## NAD-dependent malic enzyme (maeA), Escherichia coli

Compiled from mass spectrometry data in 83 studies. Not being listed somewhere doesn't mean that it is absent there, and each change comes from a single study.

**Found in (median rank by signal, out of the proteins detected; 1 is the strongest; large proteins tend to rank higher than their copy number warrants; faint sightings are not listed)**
cultured cells (Escherichia coli with Eggerthella lenta) [rank 340 of 1300 (1 study)]
cultured cells [rank 410 of 1600 (66 studies, middle half 320 to 520)]
adhered cells [rank 330 of 1000 (1 study)]
cultured cells (Escherichia coli with Escherichia virus T7) [rank 560 of 2700 (1 study)]
cultured cells (Escherichia coli with Piromyces finnis) [rank 430 of 1600 (1 study)]
biofilm [rank 550 of 2100 (2 studies, 530 to 580)]
cultured cells (Escherichia coli with Escherichia phage hildybeyeler) [rank 820 of 2400 (1 study)]
biofilm (Proteus mirabilis with Escherichia coli) [rank 1500 of 5300 (1 study)]
biofilm (Proteus mirabilis with Escherichia coli with Enterococcus faecalis) [rank 1700 of 5700 (1 study)]
SNU-C5 cells (Homo sapiens with Escherichia coli) [rank 6300 of 9100 (1 study)]

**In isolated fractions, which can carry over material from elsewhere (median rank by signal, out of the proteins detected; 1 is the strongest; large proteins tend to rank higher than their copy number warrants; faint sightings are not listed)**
cultured cells, insoluble fraction [rank 91 of 1100 (1 study)]
cultured cells, soluble high molecular weight fraction [rank 190 of 1800 (1 study)]
culture medium (Escherichia phage lambda with Escherichia coli) [rank 180 of 1500 (1 study)]
cultured cells, ribosomes [rank 140 of 660 (1 study)]
cultured cells, 50S ribosomal subunits [rank 170 of 560 (1 study)]
cultured cells, membrane vesicles [rank 450 of 1500 (1 study)]
cultured cells, soluble fraction [rank 560 of 2100 (1 study)]
cultured cells, membrane vesicles, gradient fraction 8 [rank 590 of 2000 (1 study)]

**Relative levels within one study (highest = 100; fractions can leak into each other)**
fractions of cultured cells: membrane vesicles, gradient fraction 8 100, membrane vesicles 99, membrane vesicles, gradient fraction 11 80, membrane vesicles, gradient fraction 10 73, down to membrane vesicles, gradient fraction 3 34

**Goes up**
90 min outgrowth vs stationary phase (0 min) — Escherichia coli K-12 cells growing in LB — 1.7-fold (n=2)
hfq deletion vs wild type — Escherichia coli K-12 MG1655 cells grown in Gutnick minimal medium and nitrogen-starved for 24 h — 2-fold (n=3)
tusA deletion vs wild type — Escherichia coli BW25113 cells grown anaerobically in LB with nitrate — 1.5-fold (n=3)
stationary phase (22 h) vs exponential phase (3 h) — Escherichia coli BLR(DE3) cells grown in Luria Bertani broth — 2-fold (n=5)
EPEC-0 infection (2 h) vs uninfected — human SNU-C5 colorectal cancer cells — 3.7-fold (n=2)
EPEC-1 infection (2 h) vs uninfected — human SNU-C5 colorectal cancer cells — 17-fold (n=2)
EPEC-2 infection (2 h) vs uninfected — human SNU-C5 colorectal cancer cells — 13-fold (n=2)
EPEC-1 TirAA infection (2 h) vs uninfected — human SNU-C5 colorectal cancer cells — 21-fold (n=2)

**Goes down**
editing-deficient IleRS vs wild-type IleRS, both with clpB deletion and norvaline added — Escherichia coli K-12 cells — 2.1-fold (n=4)
norvaline added vs no addition, editing-deficient IleRS with clpB deletion — Escherichia coli K-12 cells — 1.8-fold (n=4)
norvaline added vs no addition, editing-deficient IleRS — Escherichia coli K-12 cells — 1.6-fold (n=4)
early stationary phase vs exponential phase — Escherichia coli K-12 DH5α cells grown in M9LB medium — 1.3-fold (n=3)
exponential phase vs lag phase — OOPS interphase (protein-RNA adducts) from UV-cross-linked Escherichia coli K-12 DH5α cells grown in M9LB medium — 1.7-fold (n=3)
nitroxoline-resistant mutant M1 vs wild type — Escherichia coli ATCC 25922 grown to early stationary phase in Mueller-Hinton broth — 1.7-fold (n=4)
nitroxoline-resistant mutant M7 vs wild type — Escherichia coli ATCC 25922 grown to early stationary phase in Mueller-Hinton broth — 2.5-fold (n=4)
nitroxoline-resistant mutant M10 vs wild type — Escherichia coli ATCC 25922 grown to early stationary phase in Mueller-Hinton broth — 2.1-fold (n=4)
Resc4 expression vs natural metC expression — soluble fraction of E. coli delta metC cells grown in minimal medium to stationary phase — 1.5-fold (n=3)

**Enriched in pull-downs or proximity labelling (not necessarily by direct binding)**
Ap3A photoaffinity probe vs control compound con-1 — streptavidin pull-downs from wild-type Escherichia coli cell lysate — quantified only in Ap3A probe (n=3)
phosphohistidine analog probe pull-down vs methyl control probe pull-down — photoaffinity probe streptavidin pull-downs from Escherichia coli K-12 lysate — 34-fold (n=3)

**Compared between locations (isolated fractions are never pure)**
Tris/Triton X-100-soluble fraction vs Tris-soluble fraction — Escherichia coli K-12 MG1655 cells grown in LB to early stationary phase — quantified only in Tris-soluble (n=3)